**Omipalisib versus DMSO in human CT5-3hTERT cancer-associated fibroblast spheroids**

Spheroids of CT5-3hTERT, an hTERT-immortalized cancer-associated fibroblast line, were treated with omipalisib or with the DMSO vehicle. Omipalisib (GSK2126458) is a dual inhibitor of class I PI3K and of mTOR complexes 1 and 2. It blocks the PI3K–AKT–mTOR growth pathway.

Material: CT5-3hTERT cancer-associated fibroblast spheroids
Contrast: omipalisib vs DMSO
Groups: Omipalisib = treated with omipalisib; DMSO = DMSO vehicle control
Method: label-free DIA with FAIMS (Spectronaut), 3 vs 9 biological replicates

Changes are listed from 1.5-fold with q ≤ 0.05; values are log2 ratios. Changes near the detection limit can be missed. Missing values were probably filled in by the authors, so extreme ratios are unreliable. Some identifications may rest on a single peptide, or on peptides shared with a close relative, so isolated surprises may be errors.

Of 7569 proteins compared, 37 were higher and 73 lower in “Omipalisib” than in “DMSO”.

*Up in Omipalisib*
{"symbol": "CXCL5/CXCL6", "name": "C-X-C motif chemokine 5", "log2_fold_change": "+3.4", "consistent_replicates": "3/3"}
{"symbol": "JMJD7", "name": "Bifunctional peptidase and (3S)-lysyl hydroxylase JMJD7", "log2_fold_change": "+3.2", "consistent_replicates": "3/3"}
{"symbol": "LIF", "name": "Leukemia inhibitory factor", "log2_fold_change": "+2.4", "consistent_replicates": "3/3"}
{"symbol": "NR4A3", "name": "Nuclear receptor subfamily 4 group A member 3", "log2_fold_change": "+2.2", "consistent_replicates": "3/3"}
{"symbol": "HTD2", "name": "Hydroxyacyl-thioester dehydratase type 2, mitochondrial", "log2_fold_change": "+1.8", "consistent_replicates": "3/3"}
{"symbol": "IL1B", "name": "Interleukin-1 beta", "log2_fold_change": "+1.7", "consistent_replicates": "3/3"}
{"symbol": "CYB561A3", "name": "Lysosomal membrane ascorbate-dependent ferrireductase CYB561A3", "log2_fold_change": "+1.6", "consistent_replicates": "3/3"}
{"symbol": "INHBA", "name": "Inhibin beta A chain", "log2_fold_change": "+1.5", "consistent_replicates": "3/3"}
{"symbol": "PECAM1", "name": "Platelet endothelial cell adhesion molecule", "log2_fold_change": "+1.5", "consistent_replicates": "3/3"}
{"symbol": "IL33", "name": "Interleukin-33", "log2_fold_change": "+1.4", "consistent_replicates": "3/3"}
{"symbol": "MARCKSL1", "name": "MARCKS-related protein", "log2_fold_change": "+1.4", "consistent_replicates": "3/3"}
{"symbol": "CSGALNACT1", "name": "Chondroitin sulfate N-acetylgalactosaminyltransferase 1", "log2_fold_change": "+1.2", "consistent_replicates": "3/3"}
{"symbol": "TIMM17A", "name": "Mitochondrial import inner membrane translocase subunit Tim17-A", "log2_fold_change": "+1.2", "consistent_replicates": "3/3"}
{"symbol": "JAGN1", "name": "Protein jagunal homolog 1", "log2_fold_change": "+1.1", "consistent_replicates": "3/3"}
{"symbol": "HSD11B1", "name": "11-beta-hydroxysteroid dehydrogenase 1", "log2_fold_change": "+1.1", "consistent_replicates": "3/3"}
{"symbol": "LPXN", "name": "Leupaxin", "log2_fold_change": "+1.0", "consistent_replicates": "3/3"}
{"symbol": "SERPINE2", "name": "Glia-derived nexin", "log2_fold_change": "+0.9", "consistent_replicates": "3/3"}
{"symbol": "RTN3", "name": "Reticulon-3", "log2_fold_change": "+0.9", "consistent_replicates": "3/3"}
{"symbol": "GJA1", "name": "Gap junction alpha-1 protein", "log2_fold_change": "+0.9", "consistent_replicates": "3/3"}
{"symbol": "SYVN1", "name": "E3 ubiquitin-protein ligase synoviolin", "log2_fold_change": "+0.9", "consistent_replicates": "3/3"}
{"symbol": "MAFF", "name": "Transcription factor MafF", "log2_fold_change": "+0.9", "consistent_replicates": "3/3"}
{"symbol": "JUNB", "name": "Transcription factor JunB", "log2_fold_change": "+0.9", "consistent_replicates": "3/3"}
{"symbol": "DNAJB14", "name": "DnaJ homolog subfamily B member 14", "log2_fold_change": "+0.8", "consistent_replicates": "3/3"}
{"symbol": "TPBG", "name": "Trophoblast glycoprotein", "log2_fold_change": "+0.8", "consistent_replicates": "3/3"}
{"symbol": "TMX4", "name": "Thioredoxin-related transmembrane protein 4", "log2_fold_change": "+0.8", "consistent_replicates": "3/3"}
{"symbol": "NDUFB6", "name": "NADH dehydrogenase [ubiquinone] 1 beta subcomplex subunit 6", "log2_fold_change": "+0.8", "consistent_replicates": "3/3"}
{"symbol": "TNFAIP3", "name": "Tumor necrosis factor alpha-induced protein 3", "log2_fold_change": "+0.7", "consistent_replicates": "3/3"}
{"symbol": "MPC2", "name": "Mitochondrial pyruvate carrier 2", "log2_fold_change": "+0.7", "consistent_replicates": "3/3"}
{"symbol": "RTN2", "name": "Reticulon-2", "log2_fold_change": "+0.7", "consistent_replicates": "3/3"}
{"symbol": "SPRY4", "name": "Protein sprouty homolog 4", "log2_fold_change": "+0.7", "consistent_replicates": "3/3"}
{"symbol": "SLC14A1", "name": "Urea transporter 1", "log2_fold_change": "+0.7", "consistent_replicates": "3/3"}
{"symbol": "SYNGR3", "name": "Synaptogyrin-3", "log2_fold_change": "+0.7", "consistent_replicates": "3/3"}
{"symbol": "PITPNC1", "name": "Cytoplasmic phosphatidylinositol transfer protein 1", "log2_fold_change": "+0.6", "consistent_replicates": "3/3"}
{"symbol": "ALCAM", "name": "CD166 antigen", "log2_fold_change": "+0.6", "consistent_replicates": "3/3"}
{"symbol": "HSD17B12", "name": "Very-long-chain 3-oxoacyl-CoA reductase", "log2_fold_change": "+0.6", "consistent_replicates": "3/3"}
{"symbol": "TMEM205", "name": "Transmembrane protein 205", "log2_fold_change": "+0.6", "consistent_replicates": "3/3"}
{"symbol": "LYRM2", "name": "LYR motif-containing protein 2", "log2_fold_change": "+0.6", "consistent_replicates": "3/3"}

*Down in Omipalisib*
{"symbol": "IMPA2", "description": "Inositol monophosphatase 2", "log2_fold_change": -4.4, "consistent_replicates": "3/3"}
{"symbol": "RRM2", "description": "Ribonucleoside-diphosphate reductase subunit M2", "log2_fold_change": -2.6, "consistent_replicates": "3/3"}
{"symbol": "TOP2A", "description": "DNA topoisomerase 2-alpha", "log2_fold_change": -2.0, "consistent_replicates": "3/3"}
{"symbol": "PTX3", "description": "Pentraxin-related protein PTX3", "log2_fold_change": -1.9, "consistent_replicates": "3/3"}
{"symbol": "MCM2", "description": "DNA replication licensing factor MCM2", "log2_fold_change": -1.7, "consistent_replicates": "3/3"}
{"symbol": "NCAPG", "description": "Condensin complex subunit 3", "log2_fold_change": -1.7, "consistent_replicates": "3/3"}
{"symbol": "UHRF1", "description": "E3 ubiquitin-protein ligase UHRF1", "log2_fold_change": -1.7, "consistent_replicates": "3/3"}
{"symbol": "CENPT", "description": "Centromere protein T", "log2_fold_change": -1.6, "consistent_replicates": "3/3"}
{"symbol": "NCAPD2", "description": "Condensin complex subunit 1", "log2_fold_change": -1.6, "consistent_replicates": "3/3"}
{"symbol": "SMC4", "description": "Structural maintenance of chromosomes protein 4", "log2_fold_change": -1.6, "consistent_replicates": "3/3"}
{"symbol": "ANKRD13A", "description": "Ankyrin repeat domain-containing protein 13A", "log2_fold_change": -1.6, "consistent_replicates": "3/3"}
{"symbol": "CDK1", "description": "Cyclin-dependent kinase 1", "log2_fold_change": -1.5, "consistent_replicates": "3/3"}
{"symbol": "MCM5", "description": "DNA replication licensing factor MCM5", "log2_fold_change": -1.5, "consistent_replicates": "3/3"}
{"symbol": "GLT8D2", "description": "Glycosyltransferase 8 domain-containing protein 2", "log2_fold_change": -1.5, "consistent_replicates": "3/3"}
{"symbol": "TRIM16", "description": "Tripartite motif-containing protein 16", "log2_fold_change": -1.5, "consistent_replicates": "3/3"}
{"symbol": "MCM7", "description": "DNA replication licensing factor MCM7", "log2_fold_change": -1.5, "consistent_replicates": "3/3"}
{"symbol": "SYNPO", "description": "Synaptopodin", "log2_fold_change": -1.4, "consistent_replicates": "3/3"}
{"symbol": "ARHGAP29", "description": "Rho GTPase-activating protein 29", "log2_fold_change": -1.4, "consistent_replicates": "3/3"}
{"symbol": "PSAT1", "description": "Phosphoserine aminotransferase", "log2_fold_change": -1.4, "consistent_replicates": "3/3"}
{"symbol": "CCNB1", "description": "G2/mitotic-specific cyclin-B1", "log2_fold_change": -1.4, "consistent_replicates": "3/3"}
{"symbol": "TAGLN", "description": "Transgelin", "log2_fold_change": -1.4, "consistent_replicates": "3/3"}
{"symbol": "PLXND1", "description": "Plexin-D1", "log2_fold_change": -1.3, "consistent_replicates": "3/3"}
{"symbol": "MKI67", "description": "Proliferation marker protein Ki-67", "log2_fold_change": -1.3, "consistent_replicates": "3/3"}
{"symbol": "CFH", "description": "Complement factor H", "log2_fold_change": -1.2, "consistent_replicates": "3/3"}
{"symbol": "NFASC", "description": "Neurofascin", "log2_fold_change": -1.2, "consistent_replicates": "3/3"}
{"symbol": "ASNS", "description": "Asparagine synthetase [glutamine-hydrolyzing]", "log2_fold_change": -1.2, "consistent_replicates": "3/3"}
{"symbol": "NXN", "description": "Nucleoredoxin", "log2_fold_change": -1.1, "consistent_replicates": "3/3"}
{"symbol": "MCM3", "description": "DNA replication licensing factor MCM3", "log2_fold_change": -1.1, "consistent_replicates": "3/3"}
{"symbol": "MCM4", "description": "DNA replication licensing factor MCM4", "log2_fold_change": -1.1, "consistent_replicates": "3/3"}
{"symbol": "SMC2", "description": "Structural maintenance of chromosomes protein 2", "log2_fold_change": -1.1, "consistent_replicates": "3/3"}
{"symbol": "LPCAT4", "description": "Lysophospholipid acyltransferase LPCAT4", "log2_fold_change": -1.1, "consistent_replicates": "3/3"}
{"symbol": "KNTC1", "description": "Kinetochore-associated protein 1", "log2_fold_change": -1.1, "consistent_replicates": "3/3"}
{"symbol": "HAUS5", "description": "HAUS augmin-like complex subunit 5", "log2_fold_change": -1.1, "consistent_replicates": "3/3"}
{"symbol": "MCM6", "description": "DNA replication licensing factor MCM6", "log2_fold_change": -1.0, "consistent_replicates": "3/3"}
{"symbol": "RHOBTB3", "description": "Rho-related BTB domain-containing protein 3", "log2_fold_change": -1.0, "consistent_replicates": "3/3"}
{"symbol": "MYLK", "description": "Myosin light chain kinase, smooth muscle", "log2_fold_change": -1.0, "consistent_replicates": "3/3"}
{"symbol": "RPL22L1", "description": "Ribosomal protein eL22-like", "log2_fold_change": -0.9, "consistent_replicates": "3/3"}
{"symbol": "CTTNBP2", "description": "Cortactin-binding protein 2", "log2_fold_change": -0.9, "consistent_replicates": "3/3"}
{"symbol": "EEF2K", "description": "Eukaryotic elongation factor 2 kinase", "log2_fold_change": -0.9, "consistent_replicates": "3/3"}
{"symbol": "PARP9", "description": "Protein mono-ADP-ribosyltransferase PARP9", "log2_fold_change": -0.9, "consistent_replicates": "3/3"}
{"symbol": "RALGPS2", "description": "Ras-specific guanine nucleotide-releasing factor RalGPS2", "log2_fold_change": -0.9, "consistent_replicates": "3/3"}
{"symbol": "METTL17", "description": "Ribosome assembly protein METTL17, mitochondrial", "log2_fold_change": -0.8, "consistent_replicates": "3/3"}
{"symbol": "ARHGAP18", "description": "Rho GTPase-activating protein 18", "log2_fold_change": -0.8, "consistent_replicates": "3/3"}
{"symbol": "RRM1", "description": "Ribonucleoside-diphosphate reductase large subunit", "log2_fold_change": -0.8, "consistent_replicates": "3/3"}
{"symbol": "SMYD3", "description": "Histone-lysine N-methyltransferase SMYD3", "log2_fold_change": -0.8, "consistent_replicates": "3/3"}
{"symbol": "AKT1", "description": "RAC-alpha serine/threonine-protein kinase", "log2_fold_change": -0.8, "consistent_replicates": "3/3"}
{"symbol": "MSH6", "description": "DNA mismatch repair protein Msh6", "log2_fold_change": -0.8, "consistent_replicates": "3/3"}
{"symbol": "PARP14", "description": "Protein mono-ADP-ribosyltransferase PARP14", "log2_fold_change": -0.8, "consistent_replicates": "3/3"}
{"symbol": "OSBPL3", "description": "Oxysterol-binding protein-related protein 3", "log2_fold_change": -0.8, "consistent_replicates": "3/3"}
{"symbol": "PTK7", "description": "Inactive tyrosine-protein kinase 7", "log2_fold_change": -0.8, "consistent_replicates": "3/3"}
{"symbol": "AKT2", "description": "RAC-beta serine/threonine-protein kinase", "log2_fold_change": -0.8, "consistent_replicates": "3/3"}
{"symbol": "AHNAK2", "description": "Protein AHNAK2", "log2_fold_change": -0.8, "consistent_replicates": "3/3"}
{"symbol": "CXorf38", "description": "Uncharacterized protein CXorf38", "log2_fold_change": -0.7, "consistent_replicates": "3/3"}
{"symbol": "IMPDH2", "description": "Inosine-5'-monophosphate dehydrogenase 2", "log2_fold_change": -0.7, "consistent_replicates": "3/3"}
{"symbol": "PPAT", "description": "Amidophosphoribosyltransferase", "log2_fold_change": -0.7, "consistent_replicates": "3/3"}
{"symbol": "PHGDH", "description": "D-3-phosphoglycerate dehydrogenase", "log2_fold_change": -0.7, "consistent_replicates": "3/3"}
{"symbol": "POLD1", "description": "DNA polymerase delta catalytic subunit", "log2_fold_change": -0.7, "consistent_replicates": "3/3"}
{"symbol": "DNMBP", "description": "Dynamin-binding protein", "log2_fold_change": -0.7, "consistent_replicates": "3/3"}
{"symbol": "GPCPD1", "description": "Glycerophosphocholine phosphodiesterase GPCPD1", "log2_fold_change": -0.7, "consistent_replicates": "3/3"}
{"symbol": "DCK", "description": "Deoxycytidine kinase", "log2_fold_change": -0.6, "consistent_replicates": "3/3"}
{"symbol": "DTX3L", "description": "E3 ubiquitin-protein ligase DTX3L", "log2_fold_change": -0.6, "consistent_replicates": "3/3"}
{"symbol": "PYGL", "description": "Glycogen phosphorylase, liver form", "log2_fold_change": -0.6, "consistent_replicates": "3/3"}
{"symbol": "STAT3", "description": "Signal transducer and activator of transcription 3", "log2_fold_change": -0.6, "consistent_replicates": "3/3"}
{"symbol": "AACS", "description": "Acetoacetyl-CoA synthetase", "log2_fold_change": -0.6, "consistent_replicates": "3/3"}
{"symbol": "CRYBG3", "description": "Very large A-kinase anchor protein", "log2_fold_change": -0.6, "consistent_replicates": "3/3"}
{"symbol": "NUDT11", "description": "Diphosphoinositol polyphosphate phosphohydrolase 3-beta", "log2_fold_change": -0.6, "consistent_replicates": "3/3"}
{"symbol": "EIF2AK4", "description": "eIF-2-alpha kinase GCN2", "log2_fold_change": -0.6, "consistent_replicates": "3/3"}
{"symbol": "TRIO", "description": "Triple functional domain protein", "log2_fold_change": -0.6, "consistent_replicates": "3/3"}
{"symbol": "ADAM9", "description": "Disintegrin and metalloproteinase domain-containing protein 9", "log2_fold_change": -0.6, "consistent_replicates": "3/3"}
{"symbol": "CNTNAP1", "description": "Contactin-associated protein 1", "log2_fold_change": -0.6, "consistent_replicates": "3/3"}
{"symbol": "CLUH", "description": "Clustered mitochondria protein homolog", "log2_fold_change": -0.6, "consistent_replicates": "3/3"}
{"symbol": "NEK9", "description": "Serine/threonine-protein kinase Nek9", "log2_fold_change": -0.6, "consistent_replicates": "3/3"}
{"symbol": "NDRG3", "description": "Protein NDRG3", "log2_fold_change": -0.6, "consistent_replicates": "3/3"}

Replication and mitotic proteins (MCMs, TOP2A, CDK1, cyclin B1, Ki-67, RRM2) fall, much as with the mTOR inhibitor everolimus. Secreted inflammatory and growth factors rise, among them CXCL5, LIF, IL-1β, IL-33 and inhibin βA, together with early-response regulators such as NR4A3, JUNB and TNFAIP3. The 21-fold drop of IMPA2 is far larger than any other change and deserves independent confirmation. The replicates are repeat cultures of a single cell line, not separate donors.